**BAIAP2 – Brain-specific angiogenesis inhibitor 1-associated protein 2, Macaca fascicularis [A0A2K5VF05]**

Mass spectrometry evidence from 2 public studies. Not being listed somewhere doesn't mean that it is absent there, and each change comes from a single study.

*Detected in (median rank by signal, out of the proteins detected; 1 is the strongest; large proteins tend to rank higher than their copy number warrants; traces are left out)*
- cerebral cortex: #460 of 5300 (1 study)
- spinal cord: #2500 of 5200 (1 study)

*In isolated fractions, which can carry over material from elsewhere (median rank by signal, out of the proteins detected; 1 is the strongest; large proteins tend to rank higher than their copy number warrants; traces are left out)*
- cerebral cortex, synaptosomes: #480 of 7900 (1 study)